Title: Kcnj4 Inward rectifier potassium channel 4 in Mus musculus [P52189]

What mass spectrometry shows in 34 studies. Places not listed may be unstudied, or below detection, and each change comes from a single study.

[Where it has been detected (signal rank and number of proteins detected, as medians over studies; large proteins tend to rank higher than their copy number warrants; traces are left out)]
  olfactory bulb  no. 2000 of 5200 (2 studies, 1700 to 2200)
  frontal cortex  no. 2100 of 5400 (2 studies, 1700 to 2500)
  hippocampus  no. 3400 of 6500 (7 studies, 2500 to 5000)
  striatum  no. 3500 of 6500 (5 studies, 2800 to 4300)
  prefrontal cortex  no. 3600 of 6300 (2 studies, 3200 to 3900)
  brain  no. 3700 of 6800 (10 studies, middle half 3600 to 4400)
  cerebral cortex  no. 4300 of 6900 (4 studies, 3600 to 4500)
  pelvis  no. 4100 of 6100 (1 study)
  primary neurons  no. 5400 of 9200 (1 study)
  cortical neurons  no. 5900 of 8600 (1 study)

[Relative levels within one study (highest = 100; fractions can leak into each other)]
  olfactory bulb 100, frontal cortex 47, hippocampus 30, striatum 22, down to septum 11

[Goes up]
  brain of C57BL/6J mice; 4 weeks vs 1 week of age: 6.4× (n=9)

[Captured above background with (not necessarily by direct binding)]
  streptavidin pull-downs of biotinylated proteins from mouse cortical neurons; PSD95 turboID vs cytosolic turboID: 3.2× (n=2)
  biotinylated proteins captured from hippocampal CA1 pyramidal neurons of mice; PSD95 intrabody-TurboID vs control TurboID, wild-type mice, 1 month: 6.1× (n=4)
  biotinylated proteins captured from hippocampal CA1 pyramidal neurons of mice; PSD95 intrabody-TurboID vs control TurboID, AppNL-G-F mice, 1 month: 5.7× (n=4)
  biotinylated proteins captured from hippocampal CA1 pyramidal neurons of mice; PSD95 intrabody-TurboID vs control TurboID, wild-type mice, 6 months: 5.5× (n=4)
  biotinylated proteins captured from hippocampal CA1 pyramidal neurons of mice; PSD95 intrabody-TurboID vs control TurboID, AppNL-G-F mice, 6 months: 4.6× (n=4); this study has 3 more such comparisons
  anti-FLAG pull-downs from hippocampus of P150 mice; PSD95-FLAG pull-down vs no-FLAG control: quantified only in P150 hippocampus WT (n=3)
  streptavidin pull-downs from somatosensory cortex of Tlx3-Cre mice (layer 5 IT neurons); PSD-targeted TurboID vs cytoplasmic TurboID: 3.1× (n=3)
  streptavidin pull-downs from somatosensory cortex of Sim1-Cre mice (layer 5 PT neurons); PSD-targeted TurboID vs no TurboID: 3.6× (n=2)
  streptavidin pull-downs from somatosensory cortex of Sim1-Cre mice (layer 5 PT neurons); PSD-targeted TurboID vs cytoplasmic TurboID: 3.4× (n=3)

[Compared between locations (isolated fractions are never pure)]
  Mus musculus; cerebellum vs frontal cortex: quantified only in Frontal cortex (n=8)